## rpsF (Small ribosomal subunit protein bS6) in Proteus mirabilis

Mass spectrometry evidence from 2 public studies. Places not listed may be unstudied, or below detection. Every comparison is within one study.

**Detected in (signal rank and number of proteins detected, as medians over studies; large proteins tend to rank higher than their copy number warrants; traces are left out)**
- cultured cells [#46 of 1700 (1 study)]
- biofilm (Proteus mirabilis with Escherichia coli) [#1000 of 5300 (1 study)]
- biofilm (Proteus mirabilis with Escherichia coli with Enterococcus faecalis) [#1100 of 5700 (1 study)]
- biofilm (Proteus mirabilis with Enterococcus faecalis) [#1100 of 5000 (1 study)]